**Hoxa7 – Homeobox protein Hox-A7, Mus musculus**

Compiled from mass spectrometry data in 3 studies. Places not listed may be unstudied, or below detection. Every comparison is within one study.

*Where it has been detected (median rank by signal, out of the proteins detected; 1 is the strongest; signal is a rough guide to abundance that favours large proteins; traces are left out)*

spinal cord stem cell cultures	no. 2100 of 7700 (1 study)
hematopoietic progenitor cells	no. 4200 of 6600 (1 study)

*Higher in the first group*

GATA-2 -77 enhancer mutant vs wild type [FACS-sorted blood progenitor cells from mice]: quantified only in -77 mutant (n=3)